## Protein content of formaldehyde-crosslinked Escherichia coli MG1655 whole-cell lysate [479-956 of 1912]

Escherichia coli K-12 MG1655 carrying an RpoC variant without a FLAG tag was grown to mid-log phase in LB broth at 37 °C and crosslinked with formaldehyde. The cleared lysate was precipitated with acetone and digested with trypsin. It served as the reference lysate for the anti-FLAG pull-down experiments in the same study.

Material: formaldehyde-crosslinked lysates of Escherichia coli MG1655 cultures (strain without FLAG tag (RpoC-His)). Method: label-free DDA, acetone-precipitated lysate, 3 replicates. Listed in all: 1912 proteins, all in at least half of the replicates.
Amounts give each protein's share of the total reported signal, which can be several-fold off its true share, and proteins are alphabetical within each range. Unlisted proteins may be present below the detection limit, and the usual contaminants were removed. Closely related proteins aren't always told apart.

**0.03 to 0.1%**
Adenosine deaminase (add); Glucose-1-phosphatase (agp); Phospho-2-dehydro-3-deoxyheptonate aldolase, Phe-sensitive (aroG); Outer membrane protein assembly factor BamA (bamA); Outer membrane protein assembly factor BamE (bamE); Pyruvate/proton symporter BtsT (btsT); Cytidine deaminase (cdd); GTPase Der (der); 3-hydroxyacyl-[acyl-carrier-protein] dehydratase FabZ (fabZ).
Signal recognition particle protein (ffh); Catecholate siderophore receptor Fiu (fiu); Flagellin (fliC); Fumarate and nitrate reduction regulatory protein (fnr); Multiphosphoryl transfer protein (fruB); Signal recognition particle receptor FtsY (ftsY); 2-hydroxy-3-oxopropionate reductase (garR); Galactitol 1-phosphate 5-dehydrogenase (gatD); Anaerobic glycerol-3-phosphate dehydrogenase subunit B (glpB).
Guanosine-5'-triphosphate,3'-diphosphate pyrophosphatase (gppA); Glutamate--cysteine ligase (gshA); Histidinol-phosphate aminotransferase (hisC); Isoaspartyl dipeptidase (iadA); Integration host factor subunit alpha (ihfA); HTH-type transcriptional regulator IscR (iscR); Potassium binding protein Kbp (kbp); Iron-sulfur cluster carrier protein (mrp); Mannitol-1-phosphate 5-dehydrogenase (mtlD).
UDP-N-acetylglucosamine 1-carboxyvinyltransferase (murA); NADH-quinone oxidoreductase subunit A (nuoA); NADH-quinone oxidoreductase subunit B (nuoB); DNA-binding dual transcriptional regulator OmpR (ompR); Erythronate-4-phosphate dehydrogenase (pdxB); Cytosol aminopeptidase (pepA); Low-affinity inorganic phosphate transporter PitA (pitA); NAD(P) transhydrogenase subunit alpha (pntA); Spermidine/putrescine import ATP-binding protein PotA (potA).
Glycine betaine/proline betaine-binding periplasmic protein (proX); D-ribose pyranase (rbsD); dTDP-4-dehydrorhamnose reductase (rfbD); Ribosomal protein uS12 methylthiotransferase RimO (rimO); Iron-sulfur cluster assembly protein SufD (sufD); Chaperone SurA (surA); Metalloprotease TldD (tldD); DNA topoisomerase 1 (topA); Mannonate dehydratase (uxuA).
Beta-1,6-galactofuranosyltransferase WbbI (wbbI); Nucleoid-associated protein YbaB (ybaB); Probable ATP-binding protein YbiT (ybiT); Uncharacterized protein YcbX (ycbX); Nucleoid-associated protein YejK (yejK); Endoribonuclease YicC (yicC); Protein YihD (yihD); Uncharacterized protein YncE (yncE).

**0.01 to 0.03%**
Aconitate hydratase A (acnA); Multidrug efflux pump subunit AcrB (acrB); Acetyl-coenzyme A synthetase (acs); Probable acrylyl-CoA reductase AcuI (acuI); HTH-type transcriptional repressor AllR (allR); AMP nucleosidase (amn); L-asparaginase 1 (ansA); Class B acid phosphatase (aphA); Argininosuccinate synthase (argG).
Aspartate--ammonia ligase (asnA); Valine--pyruvate aminotransferase (avtA); FMN-dependent NADH:quinone oxidoreductase (azoR); Signal transduction histidine-protein kinase BarA (barA); Beta-barrel assembly-enhancing protease (bepA); Betaine aldehyde dehydrogenase (betB); 6-phospho-beta-glucosidase BglA (bglA); Periplasmic beta-glucosidase (bglX); DNA-binding transcriptional regulator BolA (bolA).
Carbamoyl phosphate synthase large chain (carB); Curved DNA-binding protein (cbpA); Quinone reductase (chrR); ATP-dependent Clp protease ATP-binding subunit ClpA (clpA); Cardiolipin synthase A (clsA); Carboxy-S-adenosyl-L-methionine synthase (cmoA); tRNA U34 carboxymethyltransferase (cmoB); Coenzyme A biosynthesis bifunctional protein CoaBC (coaBC); NAD-dependent protein deacylase (cobB).
Magnesium transport protein CorA (corA); Magnesium and cobalt efflux protein CorC (corC); 2',3'-cyclic-nucleotide 2'-phosphodiesterase/3'-nucleotidase (cpdB); Cell division coordinator CpoB (cpoB); Protein CreA (creA); Cold shock protein CspA (cspA); Carbon storage regulator (csrA); Cytochrome bd-I ubiquinol oxidase subunit 2 (cydB); 3'(2'),5'-bisphosphate nucleotidase CysQ (cysQ).
D-alanyl-D-alanine carboxypeptidase DacC (dacC); Alanine racemase, catabolic (dadX); Diaminopimelate epimerase (dapF); Dual-action ribosomal maturation protein DarP (darP); Dipeptidyl carboxypeptidase (dcp); D-cysteine desulfhydrase (dcyD); Periplasmic pH-dependent serine endoprotease DegQ (degQ); Purine nucleoside phosphorylase DeoD-type (deoD); Probable diguanylate cyclase DgcI (dgcI).
PEP-dependent dihydroxyacetone kinase, ADP-binding subunit DhaL (dhaL); PEP-dependent dihydroxyacetone kinase, phosphoryl donor subunit DhaM (dhaM); Methylglyoxal reductase DkgA (dkgA); Beta sliding clamp (dnaN); Outer membrane lipoprotein DolP (dolP); Dipeptide-binding protein (dppA); Dipeptide transport ATP-binding protein DppF (dppF); Thiol:disulfide interchange protein DsbC (dsbC); tRNA-dihydrouridine(20/20a) synthase (dusA).
Deoxyuridine 5'-triphosphate nucleotidohydrolase (dut); 1-deoxy-D-xylulose-5-phosphate synthase (dxs); Iron uptake system component EfeO (efeO); Probable GTP-binding protein EngB (engB); 2,3-dihydro-2,3-dihydroxybenzoate dehydrogenase (entA); Elongation factor P--(R)-beta-lysine ligase (epmA); Phosphoethanolamine transferase EptC (eptC); GTPase Era (era); Biopolymer transport protein ExbB (exbB).
Biopolymer transport protein ExbD (exbD); Fatty acid metabolism regulator protein (fadR); Fructose-bisphosphate aldolase class 1 (fbaB); Protein FdhE (fdhE); Formate dehydrogenase-O major subunit (fdoG); 2Fe-2S ferredoxin (fdx); Fe(3+) dicitrate-binding periplasmic protein FecB (fecB); Type 1 fimbriae regulatory protein FimB (fimB); Chaperone protein FimC (fimC).
Antigen 43 (flu); Methionyl-tRNA formyltransferase (fmt); Dihydrofolate reductase (folA); Bifunctional protein FolD (folD); GTP cyclohydrolase 1 (folE); Dihydropteroate synthase (folP); Fumarate reductase flavoprotein subunit (frdA); PTS system fructose-specific EIIB'BC component (fruA); 1-phosphofructokinase (fruK).
Cell division protein FtsA (ftsA); Cell division ATP-binding protein FtsE (ftsE); Fumarate hydratase class II (fumC); Succinate-semialdehyde dehydrogenase [NADP(+)] GabD (gabD); 4-aminobutyrate aminotransferase GabT (gabT); Glutamate/gamma-aminobutyrate antiporter (gadC); Galactokinase (galK); Aminomethyltransferase (gcvT); Glyoxylate/hydroxypyruvate reductase A (ghrA).
Malate synthase G (glcB); UDP-galactopyranose mutase (glf); Glycogen phosphorylase (glgP); Glutamine-binding periplasmic protein (glnH); Hydroxyacylglutathione hydrolase GloC (gloC); Anaerobic glycerol-3-phosphate dehydrogenase subunit A (glpA); Anaerobic glycerol-3-phosphate dehydrogenase subunit C (glpC); Glycerol-3-phosphate transporter (glpT); Fructose-1,6-bisphosphatase 1 class 2 (glpX).
Glutamate synthase [NADPH] large chain (gltB); D-glycero-beta-D-manno-heptose-1,7-bisphosphate 7-phosphatase (gmhB); Protein GnsB (gnsB); Thermoresistant gluconokinase (gntK); Glutathione reductase (gor); L-glyceraldehyde 3-phosphate reductase (gpr); Glycerol-3-phosphate dehydrogenase [NAD(P)+] (gpsA); Xanthine-guanine phosphoribosyltransferase (gpt); Glutathione synthetase (gshB).
Guanosine-inosine kinase (gsk); Bifunctional glutathionylspermidine synthetase/amidase (gss); Glutathione S-transferase GstA (gstA); GMP reductase (guaC); Hydroxycarboxylate dehydrogenase B (hcxB); DnaA regulatory inactivator Hda (hda); Uroporphyrinogen decarboxylase (hemE); Oxygen-independent coproporphyrinogen III oxidase (hemN); Protein HemY (hemY).
High frequency lysogenization protein HflD (hflD); GTPase HflX (hflX); Histidine biosynthesis bifunctional protein HisB (hisB); ATP phosphoribosyltransferase (hisG); Flavohemoprotein (hmp); Hypoxanthine phosphoribosyltransferase (hpt); Co-chaperone protein HscB (hscB); Type I restriction enzyme EcoKI methylase subunit (hsdM); Type I restriction enzyme EcoKI endonuclease subunit (hsdR).
Protease HtpX (htpX); Hexitol phosphatase A (hxpA); Hydrogenase-2 large chain (hybC); Small heat shock protein IbpA (ibpA); Small heat shock protein IbpB (ibpB); Acetolactate synthase isozyme 3 large subunit (ilvI); Iron-binding protein IscA (iscA); Farnesyl diphosphate synthase (ispA); Octaprenyl diphosphate synthase (ispB).
4-hydroxy-3-methylbut-2-enyl diphosphate reductase (ispH); Inhibitor of vertebrate lysozyme (ivy); Voltage-gated potassium channel Kch (kch); 2-dehydro-3-deoxygluconokinase (kdgK); HTH-type transcriptional regulator KdgR (kdgR); 3-deoxy-manno-octulosonate cytidylyltransferase (kdsB); Arabinose 5-phosphate isomerase KdsD (kdsD); LexA repressor (lexA); DNA ligase (ligA).
Metalloprotease LoiP (loiP); Lipoprotein-releasing system ATP-binding protein LolD (lolD); Penicillin-binding protein activator LpoA (lpoA); Penicillin-binding protein activator LpoB (lpoB); Lipopolysaccharide export system ATP-binding protein LptB (lptB); LPS-assembly protein LptD (lptD); Acyl-[acyl-carrier-protein]--UDP-N-acetylglucosamine O-acyltransferase (lpxA); UDP-3-O-(3-hydroxymyristoyl)glucosamine N-acyltransferase (lpxD); Lipid A 1-diphosphate synthase (lpxT).
Leucine-responsive regulatory protein (lrp); Maltose O-acetyltransferase (maa); HTH-type transcriptional regulator MalT (malT); PTS system mannose-specific EIID component (manZ); Methionine aminopeptidase (map); Phosphoglycerol transferase I (mdoB); Glucans biosynthesis glucosyltransferase H (mdoH); Met repressor (metJ); Methionine import ATP-binding protein MetN (metN).
Transcription-repair-coupling factor (mfd); Galactose/methyl galactoside import ATP-binding protein MglA (mglA); Magnesium-transporting ATPase, P-type 1 (mgtA); Cell division topological specificity factor (minE); Protein MioC (mioC); MltA-interacting protein (mipA); Intermembrane phospholipid transport system lipoprotein MlaA (mlaA); Intermembrane phospholipid transport system binding protein MlaC (mlaC); Intermembrane phospholipid transport system binding protein MlaD (mlaD).
Intermembrane phospholipid transport system ATP-binding protein MlaF (mlaF); Membrane-bound lytic murein transglycosylase A (mltA); tRNA modification GTPase MnmE (mnmE); tRNA uridine 5-carboxymethylaminomethyl modification enzyme MnmG (mnmG); GTP 3',8-cyclase (moaA); Molybdate-binding protein ModA (modA); DNA-binding transcriptional dual regulator ModE (modE); Molybdopterin molybdenumtransferase (moeA); Molybdopterin adenylyltransferase (mog).
UDP-N-acetylmuramate--L-alanyl-gamma-D-glutamyl-meso-2,6-diaminoheptandioate ligase (mpl); ATP-dependent lipid A-core flippase (msbA); Large-conductance mechanosensitive channel (mscL); Peptide methionine sulfoxide reductase MsrB (msrB); Acidic protein MsyB (msyB); Chromosome partition protein MukE (mukE); UDP-N-acetylmuramate--L-alanine ligase (murC); UDP-N-acetylmuramoylalanine--D-glutamate ligase (murD); UDP-N-acetylmuramoyl-tripeptide--D-alanyl-D-alanine ligase (murF).
N-acetylmuramic acid 6-phosphate etherase (murQ); DNA mismatch repair protein MutS (mutS); Nicotinate-nucleotide pyrophosphorylase [carboxylating] (nadC); NH(3)-dependent NAD(+) synthetase (nadE); N-acetylglucosamine-6-phosphate deacetylase (nagA); Ribonucleotide monophosphatase NagD (nagD); PTS system N-acetylglucosamine-specific EIICBA component (nagE); N-acetylneuraminate lyase (nanA); Nitrate/nitrite response regulator protein NarL (narL).
Nitrate/nitrite response regulator protein NarP (narP); Anaerobic ribonucleoside-triphosphate reductase (nrdD); GDP-mannose pyrophosphatase (nudK); NADH-quinone oxidoreductase subunit E (nuoE); NADH-quinone oxidoreductase subunit I (nuoI); NADH-quinone oxidoreductase subunit L (nuoL); Nucleoside permease NupC (nupC); Oligopeptide transport ATP-binding protein OppD (oppD); Oligopeptide transport ATP-binding protein OppF (oppF).
Oligoribonuclease (orn); Peroxiredoxin OsmC (osmC); Trehalose-6-phosphate synthase (otsA); DNA-binding transcriptional dual regulator OxyR (oxyR); 3-methyl-2-oxobutanoate hydroxymethyltransferase (panB); Pantothenate synthetase (panC); DNA topoisomerase 4 subunit A (parC); DNA topoisomerase 4 subunit B (parE); Pyridoxine 5'-phosphate synthase (pdxJ).
Peptidase E (pepE); Xaa-Pro aminopeptidase (pepP); ATP-dependent 6-phosphofructokinase isozyme 2 (pfkB); 6-phosphogluconolactonase (pgl); Bifunctional chorismate mutase/prephenate dehydratase (pheA); Transcriptional regulatory protein PhoP (phoP); Phosphate-specific transport system accessory protein PhoU (phoU); Low-affinity putrescine importer PlaP (plaP); Nicotinate phosphoribosyltransferase (pncB).
NAD(P) transhydrogenase subunit beta (pntB); Pyruvate dehydrogenase [ubiquinone] (poxB); Inorganic pyrophosphatase (ppa); Peptidyl-prolyl cis-trans isomerase A (ppiA); Pyrimidine/purine nucleotide 5'-monophosphate nucleosidase (ppnN); Intermembrane transport lipoprotein PqiC (pqiC); Tail-specific protease (prc); Peptide chain release factor RF1 (prfA); Peptide chain release factor RF2 (prfB).
Ribosomal protein L11 methyltransferase (prmA); Ribosomal protein uL3 glutamine methyltransferase (prmB); Gamma-glutamyl phosphate reductase (proA); Glutamate 5-kinase (proB); Pyrroline-5-carboxylate reductase (proC); Glycine betaine/proline betaine transport system ATP-binding protein ProV (proV); Glycine betaine/proline betaine transport system permease protein ProW (proW); Phosphatidylserine decarboxylase proenzyme (psd); Phage shock protein B (pspB).
Thiosulfate sulfurtransferase PspE (pspE); CDP-diacylglycerol--serine O-phosphatidyltransferase PssA (pssA); Peptidyl-tRNA hydrolase (pth); Protease 3 (ptrA); Phosphocarrier protein NPr (ptsO); Phosphoribosylaminoimidazole-succinocarboxamide synthase (purC); N5-carboxyaminoimidazole ribonucleotide mutase (purE); Bifunctional purine biosynthesis protein PurH (purH); Phosphoribosylformylglycinamidine synthase (purL).
HTH-type transcriptional repressor PurR (purR); Dihydroorotase (pyrC); Orotidine 5'-phosphate decarboxylase (pyrF); Quinone oxidoreductase 2 (qorB); S-adenosylmethionine:tRNA ribosyltransferase-isomerase (queA); 7-carboxy-7-deazaguanine synthase (queE); NADPH-dependent 7-cyano-7-deazaguanine reductase (queF); RNase adapter protein RapZ (rapZ); Ribose import ATP-binding protein RbsA (rbsA).
Outer membrane lipoprotein RcsF (rcsF); dITP/XTP pyrophosphatase (rdgB); Recombination-associated protein RdgC (rdgC); Ribosomal RNA dihydrouridine synthase (rdsA); RecBCD enzyme subunit RecC (recC); ATP-dependent DNA helicase RecG (recG); dTDP-4-dehydrorhamnose 3,5-epimerase (rfbC); dTDP-glucose 4,6-dehydratase 2 (rffG); Riboflavin synthase (ribC).
Bifunctional riboflavin kinase/FMN adenylyltransferase (ribF); Pyrimidine-specific ribonucleoside hydrolase RihA (rihA); Non-specific ribonucleoside hydrolase RihC (rihC); 23S rRNA (guanosine-2'-O-)-methyltransferase RlmB (rlmB); Ribosomal RNA large subunit methyltransferase E (rlmE); Ribosomal RNA large subunit methyltransferase H (rlmH); Ribosomal RNA large subunit methyltransferase I (rlmI); Ribosomal RNA large subunit methyltransferase K/L (rlmL); Ribosomal RNA large subunit methyltransferase M (rlmM).
Dual-specificity RNA methyltransferase RlmN (rlmN); Endolytic peptidoglycan transglycosylase RlpA (rlpA); Ribosomal large subunit pseudouridine synthase B (rluB); Ribosomal large subunit pseudouridine synthase D (rluD); Ribonuclease 3 (rnc); Ribonuclease G (rng); Ribonuclease P protein component (rnpA); Right origin-binding protein (rob); Large ribosomal subunit protein bL35 (rpmI).
Small ribosomal subunit biogenesis GTPase RsgA (rsgA); Ribosomal RNA small subunit methyltransferase A (rsmA); Ribosomal RNA small subunit methyltransferase C (rsmC); Ribosomal RNA small subunit methyltransferase G (rsmG); Ribosomal RNA small subunit methyltransferase H (rsmH); Transcriptional regulatory protein RstA (rstA); Ribosomal small subunit pseudouridine synthase A (rsuA); Holliday junction branch migration complex subunit RuvB (ruvB); L-serine dehydratase 1 (sdaA).
Protein translocase subunit SecF (secF); L-seryl-tRNA(Sec) selenium transferase (selA); Selenocysteine-specific elongation factor (selB); Negative modulator of initiation of replication (seqA); D-3-phosphoglycerate dehydrogenase (serA); Nucleoid occlusion factor SlmA (slmA); Outer membrane lipoprotein SlyB (slyB); N-methyl-L-tryptophan oxidase (solA); Agmatinase (speB).
S-adenosylmethionine decarboxylase proenzyme (speD); Spermidine N(1)-acetyltransferase (speG); Sorbitol-6-phosphate 2-dehydrogenase (srlD); PTS system glucitol/sorbitol-specific EIIB component (srlE); ATP-dependent RNA helicase SrmB (srmB); 3-mercaptopyruvate sulfurtransferase (sseA); Protein SseB (sseB); Stringent starvation protein B (sspB); Toxin-antitoxin biofilm protein TabA (tabA).
Transaldolase A (talA); Translocation and assembly module subunit TamB (tamB); Acyl-CoA thioesterase 2 (tesB); Queuine tRNA-ribosyltransferase (tgt); Thiamine-monophosphate kinase (thiL); Thymidylate synthase (thyA); Transketolase 2 (tktB); Thymidylate kinase (tmk); Outer membrane protein TolC (tolC).
tRNA/tmRNA (uracil-C(5))-methyltransferase (trmA); tRNA (guanine-N(7)-)-methyltransferase (trmB); tRNA (cytidine/uridine-2'-O-)-methyltransferase TrmJ (trmJ); tRNA pseudouridine synthase D (truD); Threonylcarbamoyl-AMP synthase (tsaC); tRNA N6-adenosine threonylcarbamoyltransferase (tsaD); tRNA-cytidine(32) 2-sulfurtransferase (ttcA); Sulfur carrier protein TusA (tusA); Aromatic-amino-acid aminotransferase (tyrB).
3-octaprenyl-4-hydroxybenzoate carboxy-lyase (ubiD); 3-demethoxyubiquinol 3-hydroxylase (ubiF); Ubiquinone biosynthesis O-methyltransferase (ubiG); Oxidoreductase UcpA (ucpA); Uridine kinase (udk); Protein UshA (ushA); Universal stress protein F (uspF); ATP-binding protein Uup (uup); Uronate isomerase (uxaC).
Lipopolysaccharide heptosyltransferase 2 (waaF); UDP-N-acetyl-D-mannosamine dehydrogenase (wecC); NAD(P)H dehydrogenase (quinone) (wrbA); ECA polysaccharide chain length modulation protein (wzzE); Exodeoxyribonuclease 7 small subunit (xseB); Uncharacterized ABC transporter ATP-binding protein YadG (yadG); UPF0325 protein YaeH (yaeH); Uncharacterized protein YaeR (yaeR); Putative 2-dehydro-3-deoxy-D-gluconate aldolase YagE (yagE).
Uncharacterized protein YahJ (yahJ); Aldehyde reductase YahK (yahK); Protein/nucleic acid deglycase 3 (yajL); Uncharacterized lipoprotein YbaY (ybaY); Esterase YbfF (ybfF); GTP cyclohydrolase 1 type 2 homolog (ybgI); Pyridoxal phosphate phosphatase YbhA (ybhA); Putative acyl-CoA thioester hydrolase YbhC (ybhC); Uncharacterized protein YbiB (ybiB).
Uncharacterized lipoprotein YbjP (ybjP); Uncharacterized protein YbjX (ybjX); UPF0434 protein YcaR (ycaR); Inner membrane protein YccS (yccS); Chaperone protein YcdY (ycdY); Large ribosomal RNA subunit accumulation protein YceD (yceD); UPF0502 protein YceH (yceH); Protein YcgL (ycgL); Protein YchN (ychN).
Protein YciN (yciN); Uncharacterized protein YciO (yciO); Uncharacterized HTH-type transcriptional regulator YciT (yciT); Protein YdcF (ydcF); Uncharacterized sulfatase YdeN (ydeN); Protein YdgH (ydgH); Oxidoreductase YdhF (ydhF); D-2-hydroxyglutarate dehydrogenase (ydiJ); Putative NAD(P)H nitroreductase YdjA (ydjA).
Probable transcriptional regulatory protein YebC (yebC); Uncharacterized protein YebG (yebG); Isochorismatase family protein YecD (yecD); Uncharacterized protein YecJ (yecJ); Uncharacterized lipoprotein YedD (yedD); Probable transporter YedE (yedE); Putative sulfur carrier protein YedF (yedF); Probable transcriptional regulatory protein YeeN (yeeN); Protein YeeZ (yeeZ).
Elongation factor P-like protein (yeiP); 5'-deoxynucleotidase YfbR (yfbR); UPF0304 protein YfbU (yfbU); Uncharacterized Nudix hydrolase YfcD (yfcD); Uncharacterized protein YfcL (yfcL); UPF0381 protein YfcZ (yfcZ); Prophage bactoprenol glucosyl transferase homolog (yfdH); Uncharacterized protein YfgD (yfgD); Uncharacterized lipoprotein YgdR (ygdR).
UPF0149 protein YgfB (ygfB); Uncharacterized protein YggE (yggE); Probable Fe(2+)-trafficking protein (yggX); Putative lipoprotein AcfD homolog (yghJ); UPF0441 protein YgiB (ygiB); Inorganic triphosphatase (ygiF); Probable quinol monooxygenase YgiN (ygiN); Protein YgiW (ygiW); Uncharacterized N-acetyltransferase YhbS (yhbS).
Uncharacterized protein YheO (yheO); Probable ATP-binding protein YheS (yheS); Protein YhgF (yhgF); Probable lipoprotein YiaD (yiaD); Uncharacterized protein YibL (yibL); Uncharacterized protein YibT (yibT); Sugar phosphatase YidA (yidA); HTH-type transcriptional regulator YidZ (yidZ); 5-amino-6-(5-phospho-D-ribitylamino)uracil phosphatase YigB (yigB).
Der GTPase-activating protein YihI (yihI); UPF0337 protein YjbJ (yjbJ); Zinc chaperone YjiA (yjiA); Uncharacterized protein YjjA (yjjA); Inner membrane protein YlaC (ylaC); Protein YobA (yobA); Gamma-glutamylcyclotransferase family protein YtfP (ytfP); Cell division protein ZapA (zapA); Cell division protein ZipA (zipA).
Zinc/cadmium/lead-transporting P-type ATPase (zntA); High-affinity zinc uptake system protein ZnuA (znuA).